# Schizosaccharomyces pombe sec61 Protein transport protein sec61 subunit alpha [P79088]

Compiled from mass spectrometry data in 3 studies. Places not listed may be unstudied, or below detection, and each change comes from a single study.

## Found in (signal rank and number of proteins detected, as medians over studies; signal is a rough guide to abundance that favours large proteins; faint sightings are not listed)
cultured cells — no. 630 of 3000 (2 studies, 560 to 710)

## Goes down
phosphate-free medium for 12 h vs before starvation, in Schizosaccharomyces pombe whole-cell lysates: 1.5×
phosphate-free medium for 24 h vs before starvation, in Schizosaccharomyces pombe whole-cell lysates: 1.8×